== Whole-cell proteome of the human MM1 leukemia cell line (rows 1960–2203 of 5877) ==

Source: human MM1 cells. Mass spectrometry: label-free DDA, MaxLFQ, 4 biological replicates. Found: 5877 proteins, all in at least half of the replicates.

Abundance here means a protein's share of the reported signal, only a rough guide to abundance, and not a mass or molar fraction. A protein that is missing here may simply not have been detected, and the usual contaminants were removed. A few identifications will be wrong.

1960. APLP2, Amyloid beta precursor like protein 2 [Q06481]; 72 ppm
1961. BICD2, Protein bicaudal D homolog 2 [Q8TD16]; 72 ppm
1962. TRIR, Telomerase RNA component interacting RNase [Q9BQ61]; 72 ppm
1963. SPG7, Mitochondrial inner membrane m-AAA protease component paraplegin [Q9UQ90]; 72 ppm
1964. TXNDC17, Thioredoxin domain-containing protein 17 [Q9BRA2]; 72 ppm
1965. SNAP23, Synaptosomal-associated protein 23 [O00161]; 72 ppm
1966. CDK5RAP3, CDK5 regulatory subunit-associated protein 3 [Q96JB5]; 72 ppm
1967. PIGT, GPI-anchor transamidase component PIGT [Q969N2]; 72 ppm
1968. CHCHD2/CHCHD2P9, Coiled-coil-helix-coiled-coil-helix domain-containing protein 2 [Q9Y6H1]; 72 ppm
1969. ZC3H11A, Zinc finger CCCH domain-containing protein 11A [O75152]; 71 ppm
1970. SLC1A5, Neutral amino acid transporter B(0) [Q15758]; 71 ppm
1971. GRSF1, G-rich sequence factor 1 [Q12849]; 71 ppm
1972. UAP1L1, UDP-N-acetylhexosamine pyrophosphorylase-like protein 1 [Q3KQV9]; 71 ppm
1973. NT5DC1, 5'-nucleotidase domain-containing protein 1 [Q5TFE4]; 71 ppm
1974. SCAF8, SR-related and CTD-associated factor 8 [Q9UPN6]; 71 ppm
1975. STAT3, Signal transducer and activator of transcription 3 [P40763]; 71 ppm
1976. LRCH4, Leucine-rich repeat and calponin homology domain-containing protein 4 [O75427]; 71 ppm
1977. COMMD9, COMM domain-containing protein 9 [Q9P000]; 71 ppm
1978. EXOSC4, Exosome complex component RRP41 [Q9NPD3]; 71 ppm
1979. LIG3, DNA ligase 3 [P49916]; 71 ppm
1980. LAMTOR1, Ragulator complex protein LAMTOR1 [Q6IAA8]; 71 ppm
1981. PTDSS1, Phosphatidylserine synthase 1 [P48651]; 71 ppm
1982. UBR5, E3 ubiquitin-protein ligase UBR5 [O95071]; 71 ppm
1983. SBDS, Ribosome maturation protein SBDS [Q9Y3A5]; 71 ppm
1984. INTS13, Integrator complex subunit 13 [Q9NVM9]; 71 ppm
1985. PPP1R10, Serine/threonine-protein phosphatase 1 regulatory subunit 10 [Q96QC0]; 71 ppm
1986. SQSTM1, Sequestosome-1 [Q13501]; 71 ppm
1987. RBM15, RNA-binding protein 15 [Q96T37]; 71 ppm
1988. PTER, N-acetyltaurine hydrolase [Q96BW5]; 71 ppm
1989. TP53BP1, TP53-binding protein 1 [Q12888]; 71 ppm
1990. WDR18, WD repeat-containing protein 18 [Q9BV38]; 71 ppm
1991. DHX38, Pre-mRNA-splicing factor ATP-dependent RNA helicase PRP16 [Q92620]; 71 ppm
1992. BIRC6, Dual E2 ubiquitin-conjugating enzyme/E3 ubiquitin-protein ligase BIRC6 [Q9NR09]; 71 ppm
1993. COASY, Bifunctional coenzyme A synthase [Q13057]; 71 ppm
1994. EEF1E1, Eukaryotic translation elongation factor 1 epsilon-1 [O43324]; 71 ppm
1995. LNPEP, Leucyl-cystinyl aminopeptidase [Q9UIQ6]; 70 ppm
1996. MCU, Calcium uniporter protein, mitochondrial [Q8NE86]; 70 ppm
1997. PGRMC1, Membrane-associated progesterone receptor component 1 [O00264]; 70 ppm
1998. NCOA5, Nuclear receptor coactivator 5 [Q9HCD5]; 70 ppm
1999. PPIE, Peptidyl-prolyl cis-trans isomerase E [Q9UNP9]; 70 ppm
2000. SKIC2, Superkiller complex protein 2 [Q15477]; 70 ppm
2001. NAPG, Gamma-soluble NSF attachment protein [Q99747]; 70 ppm
2002. GGA2, ADP-ribosylation factor-binding protein GGA2 [Q9UJY4]; 70 ppm
2003. NOC2L, Nucleolar complex protein 2 homolog [Q9Y3T9]; 70 ppm
2004. CASP3, Caspase-3 [P42574]; 70 ppm
2005. STAM, Signal transducing adapter molecule 1 [Q92783]; 70 ppm
2006. WDFY4, WD repeat- and FYVE domain-containing protein 4 [Q6ZS81]; 70 ppm
2007. ITPR1, Inositol 1,4,5-trisphosphate-gated calcium channel ITPR1 [Q14643]; 70 ppm
2008. TXLNA, Alpha-taxilin [P40222]; 70 ppm
2009. ZC3H4, Zinc finger CCCH domain-containing protein 4 [Q9UPT8]; 70 ppm
2010. SEPTIN11, Septin-11 [Q9NVA2]; 70 ppm
2011. DHX16, Pre-mRNA-splicing factor ATP-dependent RNA helicase DHX16 [O60231]; 70 ppm
2012. PM20D2, Xaa-Arg dipeptidase [Q8IYS1]; 69 ppm
2013. CD33, Myeloid cell surface antigen CD33 [P20138]; 69 ppm
2014. SEC23IP, SEC23-interacting protein [Q9Y6Y8]; 69 ppm
2015. PHIP, PH-interacting protein [Q8WWQ0]; 69 ppm
2016. TBXAS1, Thromboxane-A synthase [P24557]; 69 ppm
2017. NOB1, RNA-binding protein NOB1 [Q9ULX3]; 69 ppm
2018. ANKHD1, Ankyrin repeat and KH domain-containing protein 1 [Q8IWZ3]; 69 ppm
2019. VAPB, Vesicle-associated membrane protein-associated protein B/C [O95292]; 69 ppm
2020. UPF2, Regulator of nonsense transcripts 2 [Q9HAU5]; 69 ppm
2021. MRPS23, Small ribosomal subunit protein mS23 [Q9Y3D9]; 69 ppm
2022. FOCAD, Focadhesin [Q5VW36]; 69 ppm
2023. IRF2BP1, Interferon regulatory factor 2-binding protein 1 [Q8IU81]; 69 ppm
2024. UBL5, Ubiquitin-like protein 5 [Q9BZL1]; 69 ppm
2025. GINS3, DNA replication complex GINS protein PSF3 [Q9BRX5]; 69 ppm
2026. NCEH1, Neutral cholesterol ester hydrolase 1 [Q6PIU2]; 69 ppm
2027. RELA, RELA protein [Q2TAM5]; 68 ppm
2028. YBX3, Y-box-binding protein 3 [P16989]; 68 ppm
2029. THOC1, THO complex subunit 1 [Q96FV9]; 68 ppm
2030. ACSL4, Long-chain-fatty-acid--CoA ligase 4 [O60488]; 68 ppm
2031. DAD1, Dolichyl-diphosphooligosaccharide--protein glycosyltransferase subunit DAD1 [P61803]; 68 ppm
2032. PLBD2, Putative phospholipase B-like 2 [Q8NHP8]; 68 ppm
2033. ABCF3, ATP-binding cassette sub-family F member 3 [Q9NUQ8]; 68 ppm
2034. RPRD1A, Regulation of nuclear pre-mRNA domain-containing protein 1A [Q96P16]; 68 ppm
2035. DGKZ, Diacylglycerol kinase zeta [Q13574]; 68 ppm
2036. GNAS, Guanine nucleotide-binding protein G(s) subunit alpha isoforms short [P63092]; 68 ppm
2037. CUL4B, Cullin-4B [Q13620]; 68 ppm
2038. ATP6V0A2, V-type proton ATPase 116 kDa subunit a 2 [Q9Y487]; 68 ppm
2039. STRBP, Spermatid perinuclear RNA-binding protein [Q96SI9]; 68 ppm
2040. LCP2, Lymphocyte cytosolic protein 2 [Q13094]; 68 ppm
2041. RPL37A, Ribosomal protein L37a [M0R2L6]; 68 ppm
2042. GIT2, ARF GTPase-activating protein GIT2 [Q14161]; 67 ppm
2043. RDX, Radixin [P35241]; 67 ppm
2044. BAG2, BAG family molecular chaperone regulator 2 [O95816]; 67 ppm
2045. NUFIP2, FMR1-interacting protein NUFIP2 [Q7Z417]; 67 ppm
2046. ATP6V1F, V-type proton ATPase subunit F [Q16864]; 67 ppm
2047. PGRMC2, Membrane-associated progesterone receptor component 2 [O15173]; 67 ppm
2048. PPIG, Peptidyl-prolyl cis-trans isomerase G [Q13427]; 67 ppm
2049. HEATR3, HEAT repeat-containing protein 3 [Q7Z4Q2]; 67 ppm
2050. UBA5, Ubiquitin-like modifier-activating enzyme 5 [Q9GZZ9]; 67 ppm
2051. PRKCB, Protein kinase C beta type [P05771]; 67 ppm
2052. CAMK1, Calcium/calmodulin-dependent protein kinase type 1 [Q14012]; 67 ppm
2053. PREB, Guanine nucleotide-exchange factor SEC12 [Q9HCU5]; 67 ppm
2054. MRPL38, Large ribosomal subunit protein mL38 [Q96DV4]; 67 ppm
2055. ALDH3B1, Aldehyde dehydrogenase family 3 member B1 [P43353]; 67 ppm
2056. NMD3, 60S ribosomal export protein NMD3 [Q96D46]; 67 ppm
2057. NKRF, NF-kappa-B-repressing factor [O15226]; 67 ppm
2058. GTF3C1, General transcription factor 3C polypeptide 1 [Q12789]; 67 ppm
2059. ZEB2, Zinc finger E-box-binding homeobox 2 [O60315]; 67 ppm
2060. CSTF1, Cleavage stimulation factor subunit 1 [Q05048]; 67 ppm
2061. CUL3, Cullin-3 [Q13618]; 67 ppm
2062. TOM1, Target of Myb1 membrane trafficking protein [O60784]; 66 ppm
2063. RBKS, Ribokinase [Q9H477]; 66 ppm
2064. MAP7D1, MAP7 domain-containing protein 1 [Q3KQU3]; 66 ppm
2065. GYG1, Glycogenin-1 [P46976]; 66 ppm
2066. NBN, Nibrin [O60934]; 66 ppm
2067. TRAPPC3, Trafficking protein particle complex subunit 3 [O43617]; 66 ppm
2068. CSNK2A2, Casein kinase II subunit alpha' [P19784]; 66 ppm
2069. PIK3CD, Phosphatidylinositol 4,5-bisphosphate 3-kinase catalytic subunit delta isoform [O00329]; 66 ppm
2070. NAGA, Alpha-N-acetylgalactosaminidase [P17050]; 66 ppm
2071. IDE, Insulin-degrading enzyme [P14735]; 66 ppm
2072. CDK12, Cyclin-dependent kinase 12 [Q9NYV4]; 66 ppm
2073. STAT5A, Signal transducer and activator of transcription 5A [P42229]; 66 ppm
2074. PRKRA, Interferon-inducible double-stranded RNA-dependent protein kinase activator A [O75569]; 66 ppm
2075. SRGAP2, SLIT-ROBO Rho GTPase-activating protein 2 [O75044]; 66 ppm
2076. NOC4L, Nucleolar complex protein 4 homolog [Q9BVI4]; 66 ppm
2077. POLD2, DNA polymerase delta subunit 2 [P49005]; 66 ppm
2078. CARM1, Histone-arginine methyltransferase CARM1 [Q86X55]; 66 ppm
2079. MAD2L1, Mitotic spindle assembly checkpoint protein MAD2A [Q13257]; 66 ppm
2080. BMS1, Ribosome biogenesis protein BMS1 homolog [Q14692]; 66 ppm
2081. ATP6V0D1, V-type proton ATPase subunit d 1 [P61421]; 66 ppm
2082. ALDH6A1, Methylmalonate-semialdehyde/malonate-semialdehyde dehydrogenase [acylating], mitochondrial [Q02252]; 66 ppm
2083. EEFSEC, Selenocysteine-specific elongation factor [P57772]; 66 ppm
2084. PIK3R4, Phosphoinositide 3-kinase regulatory subunit 4 [Q99570]; 66 ppm
2085. MPI, Mannose-6-phosphate isomerase [P34949]; 65 ppm
2086. MEF2D, Myocyte-specific enhancer factor 2D [Q14814]; 65 ppm
2087. REXO2, Oligoribonuclease, mitochondrial [Q9Y3B8]; 65 ppm
2088. DNTTIP2, Deoxynucleotidyltransferase terminal-interacting protein 2 [Q5QJE6]; 65 ppm
2089. PIP4K2A, Phosphatidylinositol 5-phosphate 4-kinase type-2 alpha [P48426]; 65 ppm
2090. OTUD6B, Deubiquitinase OTUD6B [Q8N6M0]; 65 ppm
2091. PTBP3, Polypyrimidine tract-binding protein 3 [O95758]; 65 ppm
2092. DPF2, Zinc finger protein ubi-d4 [Q92785]; 65 ppm
2093. EML4, Echinoderm microtubule-associated protein-like 4 [Q9HC35]; 65 ppm
2094. UBR7, Putative E3 ubiquitin-protein ligase UBR7 [Q8N806]; 65 ppm
2095. DDX47, Probable ATP-dependent RNA helicase DDX47 [Q9H0S4]; 65 ppm
2096. SUPV3L1, ATP-dependent RNA helicase SUPV3L1, mitochondrial [Q8IYB8]; 65 ppm
2097. PPP4R2, Serine/threonine-protein phosphatase 4 regulatory subunit 2 [Q9NY27]; 65 ppm
2098. NDUFC2/NDUFC2-KCTD14, NADH dehydrogenase [ubiquinone] 1 subunit C2 [O95298]; 64 ppm
2099. CHTOP, Chromatin target of PRMT1 protein [Q9Y3Y2]; 64 ppm
2100. PRKACB, cAMP-dependent protein kinase catalytic subunit beta [P22694]; 64 ppm
2101. PPP2R5D, Serine/threonine-protein phosphatase 2A 56 kDa regulatory subunit delta isoform [Q14738]; 64 ppm
2102. XRCC1, DNA repair protein XRCC1 [P18887]; 64 ppm
2103. OSGEP, tRNA N6-adenosine threonylcarbamoyltransferase [Q9NPF4]; 64 ppm
2104. FRYL, Protein furry homolog-like [O94915]; 64 ppm
2105. DR1, Protein Dr1 [Q01658]; 64 ppm
2106. PSPH, Phosphoserine phosphatase [P78330]; 64 ppm
2107. TUBGCP2, Gamma-tubulin complex component 2 [Q9BSJ2]; 64 ppm
2108. SPCS3, Signal peptidase complex subunit 3 [P61009]; 64 ppm
2109. PLD4, 5'-3' exonuclease PLD4 [Q96BZ4]; 64 ppm
2110. BAX, Apoptosis regulator BAX [Q07812]; 64 ppm
2111. NDUFB11, NADH dehydrogenase [ubiquinone] 1 beta subcomplex subunit 11, mitochondrial [Q9NX14]; 64 ppm
2112. GOLPH3, Golgi phosphoprotein 3 [Q9H4A6]; 64 ppm
2113. BYSL, Bystin [Q13895]; 64 ppm
2114. RPF2, Ribosome production factor 2 homolog [Q9H7B2]; 64 ppm
2115. MAPRE2, Microtubule-associated protein RP/EB family member 2 [Q15555]; 64 ppm
2116. SLK, STE20-like serine/threonine-protein kinase [Q9H2G2]; 64 ppm
2117. DCXR, L-xylulose reductase [Q7Z4W1]; 63 ppm
2118. PXK, PX domain-containing protein kinase-like protein [Q7Z7A4]; 63 ppm
2119. SUMF2, Inactive C-alpha-formylglycine-generating enzyme 2 [Q8NBJ7]; 63 ppm
2120. TP53, Cellular tumor antigen p53 [P04637]; 63 ppm
2121. PTGES2, Prostaglandin E synthase 2 [Q9H7Z7]; 63 ppm
2122. UBE3A, Ubiquitin-protein ligase E3A [Q05086]; 63 ppm
2123. RAB18, Ras-related protein Rab-18 [Q9NP72]; 63 ppm
2124. LIMD2, LIM domain-containing protein 2 [Q9BT23]; 63 ppm
2125. WRN, Bifunctional 3'-5' exonuclease/ATP-dependent helicase WRN [Q14191]; 63 ppm
2126. GLYR1, Cytokine-like nuclear factor N-PAC [Q49A26]; 63 ppm
2127. NUP88, Nuclear pore complex protein Nup88 [Q99567]; 63 ppm
2128. MCFD2, Multiple coagulation factor deficiency protein 2 [Q8NI22]; 63 ppm
2129. TBCD, Tubulin-specific chaperone D [Q9BTW9]; 63 ppm
2130. GAK, Cyclin-G-associated kinase [O14976]; 63 ppm
2131. MYH14, Myosin-14 [Q7Z406]; 63 ppm
2132. MCTS1, Malignant T-cell-amplified sequence 1 [Q9ULC4]; 63 ppm
2133. TRAM1, Translocating chain-associated membrane protein 1 [Q15629]; 63 ppm
2134. IRF8, Interferon regulatory factor 8 [Q02556]; 63 ppm
2135. CIAO1, Probable cytosolic iron-sulfur protein assembly protein CIAO1 [O76071]; 63 ppm
2136. GBF1, Golgi-specific brefeldin A-resistance guanine nucleotide exchange factor 1 [Q92538]; 62 ppm
2137. CTR9, RNA polymerase-associated protein CTR9 homolog [Q6PD62]; 62 ppm
2138. MFSD10, Major facilitator superfamily domain-containing protein 10 [Q14728]; 62 ppm
2139. GGT1, Glutathione hydrolase 1 proenzyme [P19440]; 62 ppm
2140. DNAJB12, DnaJ homolog subfamily B member 12 [Q9NXW2]; 62 ppm
2141. SNX27, Sorting nexin-27 [Q96L92]; 62 ppm
2142. MAPKAPK3, MAP kinase-activated protein kinase 3 [Q16644]; 62 ppm
2143. HNMT, Histamine N-methyltransferase [P50135]; 62 ppm
2144. CACNA2D1, Voltage-dependent calcium channel subunit alpha-2/delta-1 [P54289]; 62 ppm
2145. TBL3, Transducin beta-like protein 3 [Q12788]; 62 ppm
2146. YKT6, Synaptobrevin homolog YKT6 [O15498]; 62 ppm
2147. DDX20, Probable ATP-dependent RNA helicase DDX20 [Q9UHI6]; 62 ppm
2148. NXF1, Nuclear RNA export factor 1 [Q9UBU9]; 62 ppm
2149. DDX54, ATP-dependent RNA helicase DDX54 [Q8TDD1]; 62 ppm
2150. TMED3, Transmembrane emp24 domain-containing protein 3 [Q9Y3Q3]; 62 ppm
2151. PPP1R14B, Protein phosphatase 1 regulatory subunit 14B [Q96C90]; 62 ppm
2152. TIA1, Cytotoxic granule associated RNA binding protein TIA1 [P31483]; 62 ppm
2153. TPX2, Targeting protein for Xklp2 [Q9ULW0]; 62 ppm
2154. SYNE1, Nesprin-1 [Q8NF91]; 62 ppm
2155. ATP2B4, Plasma membrane calcium-transporting ATPase 4 [P23634]; 61 ppm
2156. MCMBP, Mini-chromosome maintenance complex-binding protein [Q9BTE3]; 61 ppm
2157. PALM2AKAP2, PALM2-AKAP2 fusion protein [Q9Y2D5]; 61 ppm
2158. ADD1, Alpha-adducin [P35611]; 61 ppm
2159. SPECC1, Cytospin-B [Q5M775]; 61 ppm
2160. ARAP1, Arf-GAP with Rho-GAP domain, ANK repeat and PH domain-containing protein 1 [Q96P48]; 61 ppm
2161. ATL2, Atlastin-2 [Q8NHH9]; 61 ppm
2162. AAK1, AP2-associated protein kinase 1 [Q2M2I8]; 61 ppm
2163. KIF11, Kinesin-like protein KIF11 [P52732]; 61 ppm
2164. DIABLO, Diablo IAP-binding mitochondrial protein [Q9NR28]; 61 ppm
2165. RPL7L1, Ribosomal protein uL30-like [Q6DKI1]; 61 ppm
2166. COX7A2, Cytochrome c oxidase subunit 7A2, mitochondrial [P14406]; 61 ppm
2167. UBE4A, Ubiquitin conjugation factor E4 A [Q14139]; 61 ppm
2168. PPIL1, Peptidyl-prolyl cis-trans isomerase-like 1 [Q9Y3C6]; 61 ppm
2169. MYG1, MYG1 exonuclease [Q9HB07]; 61 ppm
2170. TMED7/TICAM2, Transmembrane emp24 domain-containing protein 7 [Q9Y3B3]; 60 ppm
2171. SAR1B, Small COPII coat GTPase SAR1B [Q9Y6B6]; 60 ppm
2172. NOSIP, Nitric oxide synthase-interacting protein [Q9Y314]; 60 ppm
2173. CD99, CD99 antigen [P14209]; 60 ppm
2174. NELFA, Negative elongation factor A [Q9H3P2]; 60 ppm
2175. TACC3, Transforming acidic coiled-coil-containing protein 3 [Q9Y6A5]; 60 ppm
2176. TNFAIP8L2, Tumor necrosis factor alpha-induced protein 8-like protein 2 [Q6P589]; 60 ppm
2177. POLR1B, DNA-directed RNA polymerase I subunit RPA2 [Q9H9Y6]; 60 ppm
2178. PHKA2, Phosphorylase b kinase regulatory subunit alpha, liver isoform [P46019]; 60 ppm
2179. CERT1, Ceramide transfer protein [Q9Y5P4]; 60 ppm
2180. NDC80, Kinetochore protein NDC80 homolog [O14777]; 60 ppm
2181. SRPK1, SRSF protein kinase 1 [Q96SB4]; 60 ppm
2182. LARS2, Leucine--tRNA ligase, mitochondrial [Q15031]; 60 ppm
2183. GOLIM4, Golgi integral membrane protein 4 [O00461]; 60 ppm
2184. MGLL, Monoglyceride lipase [Q99685]; 60 ppm
2185. ZNF512, Zinc finger protein 512 [Q96ME7]; 60 ppm
2186. CBFB, Core-binding factor subunit beta [Q13951]; 60 ppm
2187. DNAJC11, DnaJ homolog subfamily C member 11 [Q9NVH1]; 60 ppm
2188. PDXDC1, Pyridoxal-dependent decarboxylase domain-containing protein 1 [Q6P996]; 60 ppm
2189. NUDT1, Oxidized purine nucleoside triphosphate hydrolase [P36639]; 60 ppm
2190. PPIP5K2, Inositol hexakisphosphate and diphosphoinositol-pentakisphosphate kinase 2 [O43314]; 60 ppm
2191. NUP188, Nucleoporin NUP188 [Q5SRE5]; 60 ppm
2192. VPS11, Vacuolar protein sorting-associated protein 11 homolog [Q9H270]; 60 ppm
2193. CASP4, Caspase-4 [P49662]; 59 ppm
2194. WASHC2A, WASH complex subunit 2A [Q641Q2]; 59 ppm
2195. DAP3, Small ribosomal subunit protein mS29 [P51398]; 59 ppm
2196. HTATIP2, Protein HTATIP2 [Q9BUP3]; 59 ppm
2197. COQ8A, Atypical kinase COQ8A, mitochondrial [Q8NI60]; 59 ppm
2198. GSTM3, Glutathione S-transferase Mu 3 [P21266]; 59 ppm
2199. IGF2BP3, Insulin-like growth factor 2 mRNA-binding protein 3 [O00425]; 59 ppm
2200. NDUFV2, NADH dehydrogenase [ubiquinone] flavoprotein 2, mitochondrial [P19404]; 59 ppm
2201. TERF2IP, Telomeric repeat-binding factor 2-interacting protein 1 [Q9NYB0]; 59 ppm
2202. TIMM9, Mitochondrial import inner membrane translocase subunit Tim9 [Q9Y5J7]; 59 ppm
2203. DRAP1, Dr1-associated corepressor [Q14919]; 59 ppm